Triticum aestivum HOP (Hsp70-Hsp90 organizing protein) [F8RP11]

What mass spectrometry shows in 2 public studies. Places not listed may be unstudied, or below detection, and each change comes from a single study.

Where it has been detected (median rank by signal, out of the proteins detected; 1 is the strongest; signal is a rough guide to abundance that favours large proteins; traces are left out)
- wheat flour [#570 of 1900 (1 study)]
- sourdough (microbial community with Triticum aestivum) [#1500 of 2500 (1 study)]
- root [#3100 of 6100 (1 study)]